## Rattus norvegicus Hspa14 (Heat shock 70 kDa protein 14) [Q6AYB4]

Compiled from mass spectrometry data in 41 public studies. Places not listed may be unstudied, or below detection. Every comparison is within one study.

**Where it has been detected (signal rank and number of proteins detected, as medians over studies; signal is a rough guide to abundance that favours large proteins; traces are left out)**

* NR8383 macrophages: no. 480 of 1300 (1 study)
* heart primordium: no. 1300 of 7200 (1 study)
* spermatocytes: no. 1100 of 4300 (1 study)
* PC12 cells: no. 970 of 3600 (3 studies, 720 to 1700)
* spermatids: no. 1100 of 4200 (1 study)
* INS-1 832/13 cells: no. 970 of 3200 (1 study)
* primitive heart tube: no. 1600 of 7100 (1 study)
* astrocytes: no. 1200 of 3700 (1 study)
* Sertoli cells: no. 1300 of 4400 (1 study)
* INS-1E cells: no. 1700 of 6300 (2 studies, 1200 to 2100)
* NR8383 cells: no. 1300 of 3700 (2 studies, 470 to 2200)
* thymus: no. 1500 of 3800 (1 study)
* frontal cortex: no. 2100 of 6700 (1 study)
* oligodendrocyte precursor cells: no. 1500 of 3400 (1 study)
* cardiomyocytes: no. 1900 of 5500 (1 study)
* cultured neuronal cells: no. 2300 of 6300 (1 study)
* testis: no. 1600 of 2900 (3 studies, 1400 to 1800)
* liver: no. 2200 of 5300 (2 studies, 1800 to 2600)
* INS-1 cells: no. 2300 of 5000 (1 study)
* spleen: no. 1700 of 2600 (1 study)
* heart: no. 2900 of 6700 (1 study)
* RCS cells: no. 2100 of 3400 (1 study)
* spinal cord: no. 2800 of 5500 (2 studies, 2200 to 3300)
* bone marrow mesenchymal stromal cells: no. 3200 of 7300 (1 study)
* neurointermediate lobe of pituitary: no. 3300 of 7400 (2 studies, 3100 to 3600)
* submandibular gland: no. 2800 of 4700 (1 study)
* cortical neurons: no. 2800 of 4700 (1 study)
* kidney: no. 3600 of 7300 (3 studies, 3000 to 4400)
* lateral septum: no. 2600 of 3800 (1 study)
* prostate: no. 2700 of 3900 (1 study)
* kidney tubules: no. 3400 of 5900 (1 study)
* lung: no. 3800 of 7600 (2 studies, 3200 to 4500)
* left atrium: no. 3500 of 5600 (1 study)
* left ventricle: no. 3400 of 5400 (1 study)
* right ventricle: no. 3400 of 5300 (1 study)
* right atrium: no. 3700 of 5700 (1 study)
* glomerulus: no. 4100 of 6200 (1 study)
* hippocampus: no. 5100 of 8000 (3 studies, 3100 to 5600)

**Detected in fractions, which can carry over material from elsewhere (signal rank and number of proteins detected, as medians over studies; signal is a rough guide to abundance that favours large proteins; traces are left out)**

* INS-1E cells, cytoplasm: no. 1400 of 6800 (1 study)
* INS-1E cells, membranes: no. 1900 of 9300 (1 study)

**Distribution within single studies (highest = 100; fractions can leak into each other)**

* testis 100, kidney 43, lung 37, skeletal muscle 28
* fractions of INS-1E cells: cytoplasm 100, membranes 55, whole 50, nucleus 10

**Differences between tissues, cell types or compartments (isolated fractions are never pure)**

* cytoplasm vs total lysate [Rattus norvegicus INS-1E cells]: 1.5x higher (n=3)
* nucleus vs total lysate [Rattus norvegicus INS-1E cells]: 5.3x lower (n=3)
* testis vs kidney [Rattus norvegicus]: 2.4x higher (n=4)